## Arabidopsis thaliana CLASP CLIP-associated protein

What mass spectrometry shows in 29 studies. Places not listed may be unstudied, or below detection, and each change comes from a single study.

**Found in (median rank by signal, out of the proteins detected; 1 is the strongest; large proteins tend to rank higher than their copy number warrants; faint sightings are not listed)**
• cell suspension culture [#1400 of 4800 (1 study)]
• leaf epidermis [#1300 of 3700 (1 study)]
• shoot [#1900 of 5200 (2 studies, 260 to 3500)]
• root [#2300 of 6200 (4 studies, 240 to 3300)]
• seedling [#2100 of 5000 (12 studies, middle half 1900 to 3300)]
• leaf [#2000 of 3800 (2 studies, 1900 to 2100)]
• whole plant [#2900 of 5400 (4 studies, 2000 to 4100)]
• leaf epidermis (Arabidopsis thaliana with Fusarium graminearum) [#2400 of 3600 (1 study)]

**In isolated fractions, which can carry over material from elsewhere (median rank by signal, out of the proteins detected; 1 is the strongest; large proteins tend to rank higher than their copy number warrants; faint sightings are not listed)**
• cultured cells, clathrin-coated vesicles [#570 of 3400 (1 study)]

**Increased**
• pNHP1 line vs wild type — leaves of 28-day-old Arabidopsis thaliana plants — 1.7x (n=3)
• pNHP2 line vs wild type — leaves of 28-day-old Arabidopsis thaliana plants — 1.8x (n=3)
• imbibed (48 h) vs freshly harvested seeds, polysomal fraction — seeds of Arabidopsis thaliana accession Col-0 — 4.2x (n=3)

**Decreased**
• Cvi-0 vs Col-0, imbibed seeds, monosomal fraction — seeds of Arabidopsis thaliana accession Cvi-0 vs seeds of Arabidopsis thaliana accession Col-0 — 2.5x (n=3)
• 150 mM NaCl for 2 days vs untreated, in Col-0 — seedlings of Arabidopsis thaliana Col-0 — 1.6x (n=3)
• nitrogen starvation vs control with nitrogen — Arabidopsis thaliana Col-0 plants — 1.6x (n=4)
• nitrogen starvation vs control with nitrogen, in atg5 knockout — Arabidopsis thaliana plants — 1.9x (n=4)

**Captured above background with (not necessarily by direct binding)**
• PNET1-TurboID pull-down vs wild type — streptavidin pull-downs of biotinylated proteins from 4-day-old Arabidopsis thaliana seedlings — quantified only in PNET1-TurboID (n=2)
• TurboID-YFP-LTI6b pull-down vs untagged rhm1-1 background — streptavidin pull-downs from biotin-treated rhm1-1 mutant seedlings expressing TurboID-YFP-LTI6b vs streptavidin pull-downs from biotin-treated rhm1-1 mutant seedlings without TurboID construct — 64x (n=3)

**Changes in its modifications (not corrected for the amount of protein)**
• S1051 phosphorylation (Q8RWY6): phosphite vs phosphate-starved — Arabidopsis thaliana suspension cell cultures — 7.2x lower (n=3)